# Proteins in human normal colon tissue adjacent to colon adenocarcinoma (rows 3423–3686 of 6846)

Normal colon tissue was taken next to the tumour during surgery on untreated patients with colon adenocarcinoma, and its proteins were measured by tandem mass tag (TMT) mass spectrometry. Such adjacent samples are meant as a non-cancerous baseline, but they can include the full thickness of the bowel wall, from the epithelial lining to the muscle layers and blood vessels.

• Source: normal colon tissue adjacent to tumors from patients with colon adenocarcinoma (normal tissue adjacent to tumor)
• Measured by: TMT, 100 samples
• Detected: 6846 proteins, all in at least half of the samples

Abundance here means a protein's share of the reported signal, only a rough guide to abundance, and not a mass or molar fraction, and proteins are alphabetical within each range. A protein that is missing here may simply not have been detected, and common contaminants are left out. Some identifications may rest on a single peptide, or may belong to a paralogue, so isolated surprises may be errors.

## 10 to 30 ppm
symbol	protein id	name
AAMP	Q13685	Angio-associated migratory cell protein
ABAT	P80404	4-aminobutyrate aminotransferase, mitochondrial
ACP2	P11117	Lysosomal acid phosphatase
ADPGK	Q9BRR6	ADP-dependent glucokinase
AGO3	Q9H9G7	Protein argonaute-3
AGPAT3	Q9NRZ7	1-acyl-sn-glycerol-3-phosphate acyltransferase gamma
ALDH1L1	O75891	Cytosolic 10-formyltetrahydrofolate dehydrogenase
ALG2	Q9H553	Alpha-1,3/1,6-mannosyltransferase ALG2
ANKRD22	Q5VYY1	Ankyrin repeat domain-containing protein 22
APOO	Q9BUR5	MICOS complex subunit MIC26
ARFGAP1	Q8N6T3	ADP-ribosylation factor GTPase-activating protein 1
ARHGAP18	Q8N392	Rho GTPase-activating protein 18
ARL8A	Q96BM9	ADP-ribosylation factor-like protein 8A
ASCC3	Q8N3C0	Activating signal cointegrator 1 complex subunit 3
ASPSCR1	Q9BZE9	Tether containing UBX domain for GLUT4
ATP6AP1	Q15904	V-type proton ATPase subunit S1
BCS1L	Q9Y276	Mitochondrial chaperone BCS1
BIN2	Q9UBW5	Bridging integrator 2
BIN3	Q9NQY0	Bridging integrator 3
BPGM	P07738	Bisphosphoglycerate mutase
CAMK1D	Q8IU85	Calcium/calmodulin-dependent protein kinase type 1D
CCDC51	Q96ER9	Mitochondrial potassium channel
CD53	P19397	Leukocyte surface antigen CD53
CDC27	P30260	Cell division cycle protein 27 homolog
CDH11	P55287	Cadherin-11
CERT1	Q9Y5P4	Ceramide transfer protein
CHAMP1	Q96JM3	Chromosome alignment-maintaining phosphoprotein 1
CIB1	Q99828	Calcium and integrin-binding protein 1
CILP	O75339	Cartilage intermediate layer protein 1
CLCC1	Q96S66	Chloride channel CLIC-like protein 1
CLPTM1	O96005	Putative lipid scramblase CLPTM1
CLPX	O76031	ATP-dependent clpX-like chaperone, mitochondrial
CMTM4	Q8IZR5	CKLF-like MARVEL transmembrane domain-containing protein 4
COG1	Q8WTW3	Conserved oligomeric Golgi complex subunit 1
CPN2	P22792	Carboxypeptidase N subunit 2
CRTAP	O75718	Cartilage-associated protein
CSTF1	Q05048	Cleavage stimulation factor subunit 1
CTCF	P49711	Transcriptional repressor CTCF
CXCL12	P48061	Stromal cell-derived factor 1
DAB2IP	Q5VWQ8	Disabled homolog 2-interacting protein
DCTD	P32321	Deoxycytidylate deaminase
DDX24	Q9GZR7	ATP-dependent RNA helicase DDX24
DEFA3	P59666	Neutrophil defensin 3
DENND2B	P78524	DENN domain-containing protein 2B
DHCR24	Q15392	Delta(24)-sterol reductase
DHX30	Q7L2E3	ATP-dependent RNA helicase DHX30
DHX38	Q92620	Pre-mRNA-splicing factor ATP-dependent RNA helicase PRP16
DIDO1	Q9BTC0	Death-inducer obliterator 1
DIP2B	Q9P265	Disco-interacting protein 2 homolog B
DNAJB2	P25686	DnaJ homolog subfamily B member 2
DOCK1	Q14185	Dedicator of cytokinesis protein 1
DPP9	Q86TI2	Dipeptidyl peptidase 9
DR1	Q01658	Protein Dr1
DRAP1	Q14919	Dr1-associated corepressor
DYNLRB1	Q9NP97	Dynein light chain roadblock-type 1
EIF1AX	P47813	Eukaryotic translation initiation factor 1A, X-chromosomal
EIF2B5	Q13144	Translation initiation factor eIF2B subunit epsilon
ENSG00000109113	ENSG00000109113	
ENSG00000134987	ENSG00000134987	
ENSG00000285723	ENSG00000285723	
EOGT	Q5NDL2	EGF domain-specific O-linked N-acetylglucosamine transferase
ERI3	O43414	ERI1 exoribonuclease 3
EXOSC2	Q13868	Exosome complex component RRP4
FAM50A	Q14320	Protein FAM50A
FHOD1	Q9Y613	FH1/FH2 domain-containing protein 1
FMO5	P49326	Flavin-containing monooxygenase 5
FOXK1	P85037	Forkhead box protein K1
GABARAPL2	P60520	Gamma-aminobutyric acid receptor-associated protein-like 2
GCLM	P48507	Glutamate--cysteine ligase regulatory subunit
GCSH	P23434	Glycine cleavage system H protein, mitochondrial
GEMIN8	Q9NWZ8	Gem-associated protein 8
GFM2	Q969S9	Ribosome-releasing factor 2, mitochondrial
GIGYF2	Q6Y7W6	GRB10-interacting GYF protein 2
GIMAP1	Q8WWP7	GTPase IMAP family member 1
GLA	P06280	Alpha-galactosidase A
GOPC	Q9HD26	Golgi-associated PDZ and coiled-coil motif-containing protein
GPC1	P35052	Glypican-1
GPT	P24298	Alanine aminotransferase 1
GRB7	Q14451	Growth factor receptor-bound protein 7
GRK2	P25098	Beta-adrenergic receptor kinase 1
GRWD1	Q9BQ67	Glutamate-rich WD repeat-containing protein 1
GTPBP1	O00178	GTP-binding protein 1
GTPBP4	Q9BZE4	GTP-binding protein 4
GUCY1A1	Q02108	Guanylate cyclase soluble subunit alpha-1
GYS1	P13807	Glycogen [starch] synthase, muscle
HAPLN1	P10915	Hyaluronan and proteoglycan link protein 1
HBG2	P69892	Hemoglobin subunit gamma-2
HECTD1	Q9ULT8	E3 ubiquitin-protein ligase HECTD1
HECTD3	Q5T447	E3 ubiquitin-protein ligase HECTD3
HERC4	Q5GLZ8	Probable E3 ubiquitin-protein ligase HERC4
HMG20A	Q9NP66	High mobility group protein 20A
HMGN5	P82970	High mobility group nucleosome-binding domain-containing protein 5
HMOX1	P09601	Heme oxygenase 1
HSPA14	Q0VDF9	Heat shock 70 kDa protein 14
HSPA4L	O95757	Heat shock 70 kDa protein 4L
HYPK	Q9NX55	Huntingtin-interacting protein K
IGHV3-49	A0A0A0MS15	Immunoglobulin heavy variable 3-49
INPP1	P49441	Inositol polyphosphate 1-phosphatase
ITPR2	Q14571	Inositol 1,4,5-trisphosphate-gated calcium channel ITPR2
ITSN1	Q15811	Intersectin-1
IVNS1ABP	Q9Y6Y0	Influenza virus NS1A-binding protein
KIT	P10721	Mast/stem cell growth factor receptor Kit
KPNA1	P52294	Importin subunit alpha-5
LDHD	Q86WU2	Probable D-lactate dehydrogenase, mitochondrial
LEMD3	Q9Y2U8	Inner nuclear membrane protein Man1
LPCAT3	Q6P1A2	Lysophospholipid acyltransferase 5
LRRC1	Q9BTT6	Leucine-rich repeat-containing protein 1
LRSAM1	Q6UWE0	E3 ubiquitin-protein ligase LRSAM1
MAD1L1	Q9Y6D9	Mitotic spindle assembly checkpoint protein MAD1
MAN2B1	O00754	Lysosomal alpha-mannosidase
MAPKAPK2	P49137	MAP kinase-activated protein kinase 2
MBD2	Q9UBB5	Methyl-CpG-binding domain protein 2
MCAT	Q8IVS2	Malonyl-CoA-acyl carrier protein transacylase, mitochondrial
MEP1A	Q16819	Meprin A subunit alpha
METTL13	Q8N6R0	eEF1A lysine and N-terminal methyltransferase
METTL3	Q86U44	N(6)-adenosine-methyltransferase catalytic subunit METTL3
MIF4GD	A9UHW6	MIF4G domain-containing protein
MINK1	Q8N4C8	Misshapen-like kinase 1
MKRN2	Q9H000	E3 ubiquitin-protein ligase makorin-2
MMAB	Q96EY8	Corrinoid adenosyltransferase MMAB
MPHOSPH8	Q99549	M-phase phosphoprotein 8
MPP7	Q5T2T1	MAGUK p55 subfamily member 7
MRGPRF	Q96AM1	Mas-related G-protein coupled receptor member F
MRM3	Q9HC36	rRNA methyltransferase 3, mitochondrial
MRPL10	Q7Z7H8	Large ribosomal subunit protein uL10m
MRPL23	Q16540	Large ribosomal subunit protein uL23m
MRPS11	P82912	Small ribosomal subunit protein uS11m
MRTO4	Q9UKD2	mRNA turnover protein 4 homolog
MSH6	P52701	DNA mismatch repair protein Msh6
MSI2	Q96DH6	RNA-binding protein Musashi homolog 2
MSRA	Q9UJ68	Mitochondrial peptide methionine sulfoxide reductase
MTFR1L	Q9H019	Mitochondrial fission regulator 1-like
MTM1	Q13496	Myotubularin
MYCBP2	O75592	E3 ubiquitin-protein ligase MYCBP2
NARS2	Q96I59	Asparaginyl-tRNA synthetase
NDUFAF3	Q9BU61	NADH dehydrogenase [ubiquinone] 1 alpha subcomplex assembly factor 3
NECTIN2	Q92692	Nectin-2
NEDD4L	Q96PU5	E3 ubiquitin-protein ligase NEDD4-like
NHSL3	Q9P206	NHS-like protein 3
NLN	Q9BYT8	Neurolysin, mitochondrial
NOP14	P78316	Nucleolar protein 14
NOP9	Q86U38	Nucleolar protein 9
NOSIP	Q9Y314	Nitric oxide synthase-interacting protein
NPNT	Q6UXI9	Nephronectin
NUBP1	P53384	Cytosolic Fe-S cluster assembly factor NUBP1
NUDCD3	Q8IVD9	NudC domain-containing protein 3
NUDT19	A8MXV4	Acyl-coenzyme A diphosphatase NUDT19
NUFIP2	Q7Z417	FMR1-interacting protein NUFIP2
NUP160	Q12769	Nuclear pore complex protein Nup160
NUP37	Q8NFH4	Nucleoporin Nup37
OAS2	P29728	2'-5'-oligoadenylate synthase 2
OCRL	Q01968	Inositol polyphosphate 5-phosphatase OCRL
ODR4	Q5SWX8	Protein odr-4 homolog
PANK4	Q9NVE7	4'-phosphopantetheine phosphatase
PARD3	Q8TEW0	Partitioning defective 3 homolog
PARP12	Q9H0J9	Protein mono-ADP-ribosyltransferase PARP12
PARP14	Q460N5	Protein mono-ADP-ribosyltransferase PARP14
PARS2	Q7L3T8	Probable proline--tRNA ligase, mitochondrial
PATL1	Q86TB9	Protein PAT1 homolog 1
PBRM1	Q86U86	Protein polybromo-1
PCM1	Q15154	Pericentriolar material 1 protein
PCTP	Q9UKL6	Phosphatidylcholine transfer protein
PDCD11	Q14690	Protein RRP5 homolog
PDCL3	Q9H2J4	Phosducin-like protein 3
PEX19	P40855	Peroxisomal biogenesis factor 19
PGP	A6NDG6	Glycerol-3-phosphate phosphatase
PHKB	Q93100	Phosphorylase b kinase regulatory subunit beta
PIR	O00625	Pirin
PLCG1	P19174	1-phosphatidylinositol 4,5-bisphosphate phosphodiesterase gamma-1
PLEKHO2	Q8TD55	Pleckstrin homology domain-containing family O member 2
PM20D2	Q8IYS1	Xaa-Arg dipeptidase
PNPLA6	Q8IY17	Patatin-like phospholipase domain-containing protein 6
PNPO	Q9NVS9	Pyridoxine-5'-phosphate oxidase
POLR1C	O15160	DNA-directed RNA polymerases I and III subunit RPAC1
PPHLN1	Q8NEY8	Periphilin-1
PPP2R5E	Q16537	Serine/threonine-protein phosphatase 2A 56 kDa regulatory subunit epsilon isoform
PRCP	P42785	Lysosomal Pro-X carboxypeptidase
PRKAB1	Q9Y478	5'-AMP-activated protein kinase subunit beta-1
PTGES	O14684	Prostaglandin E synthase
PTK2	Q05397	Focal adhesion kinase 1
PYCR2	Q96C36	Pyrroline-5-carboxylate reductase 2
QKI	Q96PU8	KH domain-containing RNA-binding protein QKI
QTRT2	Q9H974	Queuine tRNA-ribosyltransferase accessory subunit 2
RAB22A	Q9UL26	Ras-related protein Rab-22A
RAB9A	P51151	Ras-related protein Rab-9A
RABAC1	Q9UI14	Prenylated Rab acceptor protein 1
RABEP1	Q15276	Rab GTPase-binding effector protein 1
RABEP2	Q9H5N1	Rab GTPase-binding effector protein 2
RABGGTA	Q92696	Geranylgeranyl transferase type-2 subunit alpha
RABL3	Q5HYI8	Rab-like protein 3
RALGAPA2	Q2PPJ7	Ral GTPase-activating protein subunit alpha-2
RBM28	Q9NW13	RNA-binding protein 28
RFC4	P35249	Replication factor C subunit 4
RHEB	Q15382	GTP-binding protein Rheb
RIGI	O95786	Antiviral innate immune response receptor RIG-I
ROMO1	P60602	Reactive oxygen species modulator 1
RRP1	P56182	Ribosomal RNA processing protein 1 homolog A
RRP9	O43818	U3 small nucleolar RNA-interacting protein 2
RTN2	O75298	Reticulon-2
SARNP	P82979	SAP domain-containing ribonucleoprotein
SCAF4	O95104	SR-related and CTD-associated factor 4
SCG2	P13521	Secretogranin-2
SDC1	P18827	Syndecan-1
SEH1L	Q96EE3	Nucleoporin SEH1
SETD3	Q86TU7	Actin-histidine N-methyltransferase
SFRP1	Q8N474	Secreted frizzled-related protein 1
SGCE	O43556	Epsilon-sarcoglycan
SH3BP1	Q9Y3L3	SH3 domain-binding protein 1
SLC25A46	Q96AG3	Mitochondrial outer membrane protein SLC25A46
SLC27A2	O14975	Long-chain fatty acid transport protein 2
SLC27A4	Q6P1M0	Long-chain fatty acid transport protein 4
SLC34A3	Q8N130	Sodium-dependent phosphate transport protein 2C
SLC38A10	Q9HBR0	Solute carrier family 38 member 10
SLC4A4	Q9Y6R1	Electrogenic sodium bicarbonate cotransporter 1
SPART	Q8N0X7	Spartin
SRP19	P09132	Signal recognition particle 19 kDa protein
SRPK2	P78362	SRSF protein kinase 2
SSC5D	A1L4H1	Soluble scavenger receptor cysteine-rich domain-containing protein SSC5D
STAM2	O75886	Signal transducing adapter molecule 2
STRBP	Q96SI9	Spermatid perinuclear RNA-binding protein
STX5	Q13190	Syntaxin-5
STXBP1	P61764	Syntaxin-binding protein 1
SUMO3	P55854	Small ubiquitin-related modifier 3
SUPT6H	Q7KZ85	Transcription elongation factor SPT6
SURF1	Q15526	Surfeit locus protein 1
TACC2	O95359	Transforming acidic coiled-coil-containing protein 2
TBC1D17	Q9HA65	TBC1 domain family member 17
TBC1D22A	Q8WUA7	TBC1 domain family member 22A
TBC1D23	Q9NUY8	TBC1 domain family member 23
TBC1D9B	Q66K14	TBC1 domain family member 9B
TCIRG1	Q13488	V-type proton ATPase 116 kDa subunit a 3
TENT5C	Q5VWP2	Terminal nucleotidyltransferase 5C
TIMM8B	Q9Y5J9	Mitochondrial import inner membrane translocase subunit Tim8 B
TIMMDC1	Q9NPL8	Complex I assembly factor TIMMDC1, mitochondrial
TMEM30A	Q9NV96	Cell cycle control protein 50A
TMEM30B	Q3MIR4	Cell cycle control protein 50B
TMLHE	Q9NVH6	Trimethyllysine dioxygenase, mitochondrial
TMOD2	Q9NZR1	Tropomodulin-2
TOP2A	P11388	DNA topoisomerase 2-alpha
TRAPPC13	A5PLN9	Trafficking protein particle complex subunit 13
TRPT1	Q86TN4	tRNA 2'-phosphotransferase 1
TSC22D2	O75157	TSC22 domain family protein 2
TSR1	Q2NL82	Pre-rRNA-processing protein TSR1 homolog
UBE2G1	P62253	Ubiquitin-conjugating enzyme E2 G1
UBE4B	O95155	Ubiquitin conjugation factor E4 B
UQCC2	Q9BRT2	Ubiquinol-cytochrome c reductase complex assembly factor 2
VCPIP1	Q96JH7	Deubiquitinating protein VCPIP1
VPS16	Q9H269	Vacuolar protein sorting-associated protein 16 homolog
VPS18	Q9P253	Vacuolar protein sorting-associated protein 18 homolog
VSIR	Q9H7M9	V-type immunoglobulin domain-containing suppressor of T-cell activation
VTI1B	Q9UEU0	Vesicle transport through interaction with t-SNAREs homolog 1B
WARS2	Q9UGM6	Tryptophan--tRNA ligase, mitochondrial
WASHC4	Q2M389	WASH complex subunit 4
WDR37	Q9Y2I8	WD repeat-containing protein 37
WDR44	Q5JSH3	WD repeat-containing protein 44
XPO4	Q9C0E2	Exportin-4
YTHDF1	Q9BYJ9	YTH domain-containing family protein 1
ZC3HAV1L	Q96H79	Zinc finger CCCH-type antiviral protein 1-like
ZFP36L2	P47974	mRNA decay activator protein ZFP36L2
ZNF326	Q5BKZ1	DBIRD complex subunit ZNF326
ZNF512	Q96ME7	Zinc finger protein 512
ZNF638	Q14966	Zinc finger protein 638
ZNRD2	O60232	Protein ZNRD2
ZW10	O43264	Centromere/kinetochore protein zw10 homolog